Metabolites of human second-trimester amniotic fluid from uncomplicated singleton pregnancies, negative-ion mode

These samples are discarded genetic amniocentesis fluid from singleton pregnancies with normal karyotype or microarray results and no ultrasound anomalies, and they served as the control group in a twin-twin transfusion syndrome study. Mid-gestation amniotic fluid is largely fetal urine and lung fluid, with inputs from the membranes and the maternal circulation. Metabolites were extracted in aqueous acetonitrile, normalized to protein content, and analysed by aqueous normal-phase liquid chromatography–mass spectrometry in negative-ion mode.

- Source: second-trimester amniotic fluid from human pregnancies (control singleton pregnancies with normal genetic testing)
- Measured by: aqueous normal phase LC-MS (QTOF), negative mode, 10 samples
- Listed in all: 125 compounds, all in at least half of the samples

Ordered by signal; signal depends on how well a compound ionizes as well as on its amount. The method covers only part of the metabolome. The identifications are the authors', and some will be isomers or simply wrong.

- Lactic acid
- Aconitic acid
- Cholesterol sulfate
- Citraconic acid
- Citric acid
- Homovanillic acid
- 4-Hydroxyphenyllactic acid
- dTMP
- N-Phenylacetyl pyroglutamic acid
- Glycosylcysteine
- Mevalolactone
- Glucose
- Ketoleucine
- 3-Methyl-2-oxopentanoic acid
- 2-Hydroxybutyric acid
- 4-Hydroxy-2-oxoglutaric acid
- Kynurenic acid
- Indoxyl sulfate
- 4-Pyridoxic acid
- 2,3-Diaminopropionic acid
- Malic acid
- Sorbitol
- Proline
- Glycosylaspartic acid
- Caffeic acid
- Fructose
- Succinic acid
- Taurodeoxycholic acid
- Pyruvic acid
- Methylmalonic acid
- Glutamic acid
- myo-Inositol
- Leucine
- 5-Aminopentanoic acid
- 2-Methyladenosine
- Stearic acid
- Diacetyl
- Lysine
- 2-Methylmalic acid
- Ethylmalonic acid
- Purine
- Glutaric acid
- 3-Hydroxybenzaldehyde
- Uric acid
- Diindolylmethane
- 5-Hydroxyisouric acid
- 17alpha-Estradiol; seen in 8 of 10
- Ricinoleic acid
- Glyceric acid
- Glycosylarginine
- Creatinine
- Azelaic acid
- 5alpha-Tetrahydrocortisol
- Isoleucine
- 4-Hydroxynonenal glutathione
- Taurine
- GAR riboside
- 2,4-Dihydroxypteridine
- Dehydroascorbic acid
- LTB4
- Benzoic acid
- Adrenoyl ethanolamide
- 5-Hydroxyindoleacetic acid
- Taurolithocholic acid; seen in 6 of 10
- 3-Dehydroshikimic acid
- Melilotic acid
- Vanillylmandelic acid
- N-Acetylcysteine
- Uridine
- Pantothenic acid
- 2-Hydroxymyristic acid
- 2-Oxoglutaric acid
- Methylglyoxal
- 12,13-EpOME
- 9,10-EpOME or 9-HODE or 13-HODE
- N-Acetylmethionine; seen in 7 of 10
- 3-Hydroxyphenylacetic acid
- 2-Hydroxyphenylacetic acid
- Resorcinol
- 2',4'-Dihydroxyacetophenone
- MHPG
- Ribitol
- N1-Methyl-4-pyridone-5-carboxamide
- Oleic acid
- Suberic acid; seen in 9 of 10
- Lyxose
- Pipecolic acid
- GDP-mannose
- Phenylpyruvic acid; seen in 9 of 10
- 3-Hydroxy-3-methylglutaric acid
- Xylose
- Ribose
- N-Acetyl-S-geranylgeranylcysteine
- Indole-3-acetamide; seen in 9 of 10
- N-Formylmethionine; seen in 8 of 10
- Xanthine; seen in 9 of 10
- Fumaric acid
- Maleic acid
- Shikimic acid; seen in 6 of 10
- Glucuronolactone
- 9-HpODE
- Phenylacetylglycine; seen in 6 of 10
- 13-HpODE
- Indole
- Lauric acid; seen in 9 of 10
- N-Acetylphenylalanine; seen in 5 of 10
- Nicotinamide riboside
- Thymidine; seen in 9 of 10
- 2,3-dinor-TXB2
- MG 18:1; seen in 9 of 10
- Cortisol; seen in 6 of 10
- 8-iso-PGF2a
- MG 20:4; seen in 8 of 10
- Heptadecanoic acid; seen in 9 of 10
- PA 16:0_16:0; seen in 6 of 10
- N-Acetyl-S-farnesylcysteine; seen in 6 of 10
- Farnesyl pyrophosphate; seen in 9 of 10
- N-Arachidonoyl glycine; seen in 6 of 10
- 11-dehydro-TXB2; seen in 5 of 10
- 10-Hydroxydecanoic acid; seen in 6 of 10
- Glycosylthreonine; seen in 5 of 10
- Corticosterone; seen in 5 of 10
- Cortexolone; seen in 5 of 10
- Lithocholic acid; seen in 5 of 10
- Nicotinic acid; seen in 5 of 10

Lactic acid dominates, consistent with the lactate-rich nature of amniotic fluid. It is followed by aconitate, cholesterol sulfate (a sulfated sterol abundant in fetal fluids and skin) and citrate, with other tricarboxylic acid cycle intermediates (malate, succinate) further down. Branched-chain keto acids, kynurenic acid and indoxyl sulfate reflect amino acid breakdown products typical of urine-derived fluid, though signal strength depends on ionization, so ranks are only a rough guide to relative amounts.